Sus scrofa SUMO3 – Small ubiquitin-related modifier [A0A287AD21]

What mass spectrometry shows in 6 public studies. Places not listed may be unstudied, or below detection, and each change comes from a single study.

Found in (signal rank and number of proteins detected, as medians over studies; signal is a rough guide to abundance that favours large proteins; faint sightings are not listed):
pancreatic ductal organoids  rank 620 of 8300 (1 study)
lung  rank 690 of 6100 (1 study)
pancreas  rank 970 of 6900 (1 study)
pituitary gland  rank 1800 of 6400 (1 study)
cerebral cortex  rank 1800 of 4600 (1 study)
liver  rank 1200 of 1900 (1 study)